# Arabidopsis thaliana FTSZ2-1 Cell division protein FtsZ homolog 2-1, chloroplastic

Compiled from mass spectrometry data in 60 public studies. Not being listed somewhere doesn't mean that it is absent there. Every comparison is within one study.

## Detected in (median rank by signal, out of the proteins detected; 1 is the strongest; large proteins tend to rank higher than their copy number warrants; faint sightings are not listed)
leaf epidermis (Arabidopsis thaliana with Fusarium graminearum) | rank 650 of 3600 (1 study)
leaf epidermis | rank 670 of 3700 (1 study)
shoot | rank 940 of 4400 (5 studies, 490 to 4100)
leaf | rank 730 of 2500 (15 studies, middle half 690 to 910)
rosette | rank 830 of 3100 (4 studies, 790 to 1800)
seedling | rank 1100 of 3800 (19 studies, middle half 730 to 1400)
cell suspension culture | rank 1300 of 4800 (1 study)
whole plant | rank 1400 of 4600 (5 studies, 900 to 2800)
cultured cells | rank 1300 of 3500 (3 studies, 790 to 3400)
seed | rank 2100 of 7800 (1 study)
seedling (Arabidopsis thaliana with Actinacidiphila bryophytorum) | rank 1200 of 2400 (1 study)
seedling (Arabidopsis thaliana with Actinacidiphila cocklensis) | rank 1300 of 2400 (1 study)
root | rank 2800 of 4800 (3 studies, 2400 to 5100)

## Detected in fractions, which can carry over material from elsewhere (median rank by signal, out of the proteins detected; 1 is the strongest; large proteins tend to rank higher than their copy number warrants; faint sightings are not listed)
leaf, thylakoid membranes | rank 430 of 2000 (1 study)
leaf, cell wall | rank 600 of 2300 (1 study)
cell suspension culture, soluble fraction | rank 1600 of 6000 (1 study)
seed, polysomes | rank 1900 of 6400 (1 study)

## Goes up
seedlings of Arabidopsis thaliana Col-0; clpc1 mutant vs wild type: 1.9-fold (n=3)
whole seedlings of Arabidopsis thaliana Col-0 grown 3 days in the dark; 24 h white light vs 0 h (etiolated): 1.8-fold (n=3)
whole seedlings of Arabidopsis thaliana Col-0 grown 3 days in the dark; 48 h white light vs 0 h (etiolated): 2.8-fold (n=3)
whole seedlings of Arabidopsis thaliana Col-0 grown 3 days in the dark; 72 h white light vs 0 h (etiolated): 4.2-fold (n=3)
whole seedlings of Arabidopsis thaliana Col-0 grown 3 days in the dark; 96 h white light vs 0 h (etiolated): 4.2-fold (n=3)

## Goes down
rosette leaves of hydroponically grown Arabidopsis thaliana Col-0 plants; iron deficiency vs control: 1.6-fold (n=4)
rosette leaves of hydroponically grown Arabidopsis thaliana Col-0 plants; simultaneous copper and iron deficiency vs control: 1.6-fold (n=4)
leaves of 28-day-old Arabidopsis thaliana plants; pNHP2 line vs wild type: 1.6-fold (n=3)
seeds of Arabidopsis thaliana accession Cvi-0 vs seeds of Arabidopsis thaliana accession Col-0; Cvi-0 vs Col-0, imbibed seeds, polysomal fraction: 2-fold (n=3)
Arabidopsis thaliana Col-0 plants; carbon starvation vs control with carbon: 1.8-fold (n=4)
Arabidopsis thaliana plants; carbon starvation vs control with carbon, in atg5 knockout: 2.6-fold (n=4)
Arabidopsis thaliana plants; nitrogen starvation vs control with nitrogen, in atg5 knockout: 1.8-fold (n=4)
Arabidopsis thaliana plants; carbon starvation vs control with carbon, in atg7 knockout: 3.1-fold (n=4); this study has 3 more such comparisons

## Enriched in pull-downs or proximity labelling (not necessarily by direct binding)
anti-GFP pull-downs from three-week-old Arabidopsis thaliana plants; SWP73A-YFP pull-down vs YFP-only control: 8.4-fold (n=6)
anti-GFP pull-downs from three-week-old Arabidopsis thaliana plants; SWP73B-YFP pull-down vs YFP-only control: 8.7-fold (n=6)
streptavidin pull-downs of biotinylated proteins from Arabidopsis thaliana seedlings; Turbo-FMT pull-down vs Turbo-YFP pull-down: 6.2-fold (n=3)
anti-GFP pull-downs from 3-week-old Arabidopsis thaliana plants; AtMC3-GFP pull-down vs wild-type (no GFP) pull-down, both well-watered: 3.6-fold (n=4)
anti-GFP pull-downs from 3-week-old Arabidopsis thaliana plants; AtMC3-GFP pull-down vs wild-type (no GFP) pull-down, both after water withdrawal for 5 days: 5.5-fold (n=4)